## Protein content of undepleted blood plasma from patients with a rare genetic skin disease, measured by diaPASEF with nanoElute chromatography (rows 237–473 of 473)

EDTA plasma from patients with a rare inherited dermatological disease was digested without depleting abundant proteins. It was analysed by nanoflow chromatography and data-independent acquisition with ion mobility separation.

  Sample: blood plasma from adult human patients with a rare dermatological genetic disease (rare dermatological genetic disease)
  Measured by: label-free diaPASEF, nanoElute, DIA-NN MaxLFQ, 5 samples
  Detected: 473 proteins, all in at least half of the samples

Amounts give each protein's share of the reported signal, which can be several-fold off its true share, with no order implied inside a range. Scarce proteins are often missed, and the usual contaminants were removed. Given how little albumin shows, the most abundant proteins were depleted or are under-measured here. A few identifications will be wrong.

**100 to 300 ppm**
  ALDOA, Fructose-bisphosphate aldolase A
  ANG, Angiogenin
  APMAP, Adipocyte plasma membrane-associated protein
  ARF3/ARF1, ADP-ribosylation factor 3
  BST1, ADP-ribosyl cyclase/cyclic ADP-ribose hydrolase 2
  C4A, Complement C4-A
  CA1, Carbonic anhydrase 1
  CD44, CD44 antigen
  CDH5, Cadherin-5
  CFD, Complement factor D
  CFHR4, Complement factor H-related protein 4
  CFL1, Cofilin-1
  CHL1, Neural cell adhesion molecule L1-like protein
  COLEC11, Collectin-11
  COMP, Cartilage oligomeric matrix protein
  DBH, Dopamine beta-hydroxylase
  DSP, Desmoplakin
  F13A1, Coagulation factor XIII A chain
  FCGBP, IgGFc-binding protein
  FCN2, Ficolin-2
  FERMT3, Fermitin family homolog 3
  FETUB, Fetuin-B
  FGL1, Fibrinogen-like protein 1
  FLNA, Filamin-A
  GGH, Gamma-glutamyl hydrolase
  HBG2, Hemoglobin subunit gamma-2
  HSPA5, Endoplasmic reticulum chaperone BiP
  ICAM1, Intercellular adhesion molecule 1
  IGHD, Immunoglobulin heavy constant delta
  IGHV2-5, Immunoglobulin heavy variable 2-5
  IGHV3-64, Immunoglobulin heavy variable 3-64
  IGHV6-1, Immunoglobulin heavy variable 6-1
  IGLV3-12, Immunoglobulin lambda variable 3-12
  IL1RAP, Interleukin-1 receptor accessory protein
  MAN1A1, Mannosyl-oligosaccharide 1,2-alpha-mannosidase IA
  MASP2, Mannan-binding lectin serine protease 2
  MENT, Protein MENT
  PCYOX1, Prenylcysteine oxidase 1
  PI16, Peptidase inhibitor 16
  PLXDC2, Plexin domain-containing protein 2
  PPIA, Peptidyl-prolyl cis-trans isomerase A
  PRDX2, Peroxiredoxin-2
  PROC, Vitamin K-dependent protein C
  RARRES2, Retinoic acid receptor responder protein 2
  SPARC, SPARC
  SPP2, Secreted phosphoprotein 24
  TFRC, Transferrin receptor protein 1
  TLN1, Talin-1
  TPM4, Tropomyosin alpha-4 chain
  VCL, Vinculin
  YWHAZ, 14-3-3 protein zeta/delta

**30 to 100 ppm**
  ABI3BP, Target of Nesh-SH3
  ACAN, Aggrecan core protein
  ACTN1, Alpha-actinin-1
  ADAMTS13, A disintegrin and metalloproteinase with thrombospondin motifs 13
  ALCAM, CD166 antigen
  ANPEP, Aminopeptidase N
  AOC3, Amine oxidase [copper-containing] 3
  APP, Amyloid-beta precursor protein
  ARG1, Arginase-1
  BLMH, Bleomycin hydrolase
  BLVRB, Flavin reductase (NADPH)
  CA2, Carbonic anhydrase 2
  CAP1, Adenylyl cyclase-associated protein 1
  CAT, Catalase
  CAVIN2, Caveolae-associated protein 2
  CCDC40, Coiled-coil domain-containing protein 40
  CD109, CD109 antigen
  CD163, Scavenger receptor cysteine-rich type 1 protein M130
  CLIC1, Chloride intracellular channel protein 1
  CNDP1, Beta-Ala-His dipeptidase
  COL18A1, Collagen alpha-1(XVIII) chain
  COLEC10, Collectin-10
  CORO1A, Coronin-1A
  CR2, Complement receptor type 2
  CRTAC1, Cartilage acidic protein 1
  CSF1R, Macrophage colony-stimulating factor 1 receptor
  CSRP1, Cysteine and glycine-rich protein 1
  CTBS, Di-N-acetylchitobiase
  CTSD, Cathepsin D
  CTSG, Cathepsin G
  DPP4, Dipeptidyl peptidase 4
  DSG2, Desmoglein-2
  EEF1A1/EEF1A1P5, Elongation factor 1-alpha 1
  EHD3, EH domain-containing protein 3
  ENO1, Alpha-enolase
  ENPP2, Autotaxin
  F7, Coagulation factor VII
  FBN1, Fibrillin-1
  FCGR3A, Low affinity immunoglobulin gamma Fc region receptor III-A
  FHL1, Four and a half LIM domains protein 1
  GP5, Platelet glycoprotein V
  GSR, Glutathione reductase, mitochondrial
  GSTO1, Glutathione S-transferase omega-1
  H2BC12/H2BC11/H2BC17/…, Histone H2B type 1-K
  H4C1, Histone H4
  H6PD, GDH/6PGL endoplasmic bifunctional protein
  HLA-A, HLA class I histocompatibility antigen, A alpha chain
  HSP90AA1, Heat shock protein HSP 90-alpha
  HSP90B1, Endoplasmin
  HSPA8, Heat shock cognate 71 kDa protein
  HSPG2, Basement membrane-specific heparan sulfate proteoglycan core protein
  ICAM3, Intercellular adhesion molecule 3
  IGF2, Insulin-like growth factor 2
  IGFBP1, Insulin-like growth factor-binding protein 1
  IGFBP2, Insulin-like growth factor-binding protein 2
  IGFBP5, Insulin-like growth factor-binding protein 5
  IGFBP6, Insulin-like growth factor-binding protein 6
  IGHE, Immunoglobulin heavy constant epsilon
  IGHV1-18, Immunoglobulin heavy variable 1-18
  IGHV1-46, Immunoglobulin heavy variable 1-46
  IGHV2-70D, Immunoglobulin heavy variable 2-70D
  IGKV2D-30, Immunoglobulin kappa variable 2D-30
  ILK, Scaffold protein ILK
  INHBC, Inhibin beta C chain
  ITGA2B, Integrin alpha-IIb
  ITGB3, Integrin beta-3
  JUP, Junction plakoglobin
  LCP1, Plastin-2
  LDHA, L-lactate dehydrogenase A chain
  LIMS1, LIM and senescent cell antigen-like-containing domain protein 1
  LTBP1, Latent-transforming growth factor beta-binding protein 1
  MAN2A1, Alpha-mannosidase 2
  MINPP1, Multiple inositol polyphosphate phosphatase 1
  MMP9, Matrix metalloproteinase-9
  MMRN1, Multimerin-1
  MPO, Myeloperoxidase
  MSN, Moesin
  MYH9, Myosin-9
  MYL6, Myosin light polypeptide 6
  NCAM1, Neural cell adhesion molecule 1
  NME1, Nucleoside diphosphate kinase A
  NRCAM, Neuronal cell adhesion molecule
  NRP1, Neuropilin-1
  OLFM1, Noelin
  OMD, Osteomodulin
  P0DOX7, Immunoglobulin kappa light chain
  PCOLCE, Procollagen C-endopeptidase enhancer 1
  PCSK9, Proprotein convertase subtilisin/kexin type 9
  PDIA3, Protein disulfide-isomerase A3
  PDLIM1, PDZ and LIM domain protein 1
  PEPD, Xaa-Pro dipeptidase
  PGK1, Phosphoglycerate kinase 1
  PKM, Pyruvate kinase PKM
  PLA2G7, Platelet-activating factor acetylhydrolase
  PLEK, Pleckstrin
  PNP, Purine nucleoside phosphorylase
  POSTN, Periostin
  PRDX6, Peroxiredoxin-6
  PRG2, Bone marrow proteoglycan
  PTGDS, Prostaglandin-H2 D-isomerase
  RNASE4, Ribonuclease 4
  SERPINA11, Serpin A11
  SERPINB1, Leukocyte elastase inhibitor
  SH3BGRL3, SH3 domain-binding glutamic acid-rich-like protein 3
  SNCA, Alpha-synuclein
  SPARCL1, SPARC-like protein 1
  TALDO1, Transaldolase
  THBS4, Thrombospondin-4
  TNC, Tenascin
  TPI1, Triosephosphate isomerase
  TUBA4A, Tubulin alpha-4A chain
  TUBB, Tubulin beta chain
  TUBB1, Tubulin beta-1 chain
  VASN, Vasorin
  VASP, Vasodilator-stimulated phosphoprotein
  VCAM1, Vascular cell adhesion protein 1
  VNN1, Pantetheinase
  WDR1, WD repeat-containing protein 1
  YWHAG, 14-3-3 protein gamma
  ZYX, Zyxin

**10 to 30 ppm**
  ACTR3, Actin-related protein 3
  ADAMDEC1, ADAM DEC1
  AHCY, Adenosylhomocysteinase
  AMY2A/AMY1B/AMY1C/…, Pancreatic alpha-amylase
  ANGPTL6, Angiopoietin-related protein 6
  ANXA2, Annexin A2
  ARPC2, Actin-related protein 2/3 complex subunit 2
  CCL14, C-C motif chemokine 14
  CDH13, Cadherin-13
  CHI3L1, Chitinase-3-like protein 1
  CILP2, Cartilage intermediate layer protein 2
  CNTN1, Contactin-1
  COL1A1, Collagen alpha-1(I) chain
  CORO1C, Coronin-1C
  EXTL2, Exostosin-like 2
  FAH, Fumarylacetoacetase
  FAP, Prolyl endopeptidase FAP
  FBLN5, Fibulin-5
  GANAB, Neutral alpha-glucosidase AB
  GOLM1, Golgi membrane protein 1
  GPI, Glucose-6-phosphate isomerase
  ITGB1, Integrin beta-1
  KIT, Mast/stem cell growth factor receptor Kit
  LILRA3, Leukocyte immunoglobulin-like receptor subfamily A member 3
  LRP1, Prolow-density lipoprotein receptor-related protein 1
  MCAM, Cell surface glycoprotein MUC18
  MDH1, Malate dehydrogenase, cytoplasmic
  MMP2, 72 kDa type IV collagenase
  MRC1, Macrophage mannose receptor 1
  NCCRP1, F-box only protein 50
  NEO1, Neogenin
  NID1, Nidogen-1
  P4HB, Protein disulfide-isomerase
  PARVB, Beta-parvin
  PGAM2/PGAM1, Phosphoglycerate mutase 2
  PGD, 6-phosphogluconate dehydrogenase, decarboxylating
  PRAP1, Proline-rich acidic protein 1
  PRDX1, Peroxiredoxin-1
  PROCR, Endothelial protein C receptor
  PTPRG, Receptor-type tyrosine-protein phosphatase gamma
  PTPRJ, Receptor-type tyrosine-protein phosphatase eta
  PVR, Poliovirus receptor
  RAN, GTP-binding nuclear protein Ran
  RHOA, Transforming protein RhoA
  ROBO4, Roundabout homolog 4
  SLC4A1, Band 3 anion transport protein
  SOD1, Superoxide dismutase [Cu-Zn]
  SOD3, Extracellular superoxide dismutase [Cu-Zn]
  STOM, Stomatin
  TPM3, Tropomyosin alpha-3 chain
  TXN, Thioredoxin
  VCP, Transitional endoplasmic reticulum ATPase

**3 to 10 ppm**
  ALAD, Delta-aminolevulinic acid dehydratase
  ALPL, Alkaline phosphatase, tissue-nonspecific isozyme
  BPGM, Bisphosphoglycerate mutase
  DMKN, Dermokine
  FABP5, Fatty acid-binding protein 5
  GDI2, Rab GDP dissociation inhibitor beta
  GGCT, Gamma-glutamylcyclotransferase
  GNPTG, N-acetylglucosamine-1-phosphotransferase subunit gamma
  LCN2, Neutrophil gelatinase-associated lipocalin
  LTA4H, Leukotriene A-4 hydrolase
  MARCO, Macrophage receptor MARCO
  RNH1, Ribonuclease inhibitor
  TGOLN2, Trans-Golgi network integral membrane protein 2
  YWHAQ, 14-3-3 protein theta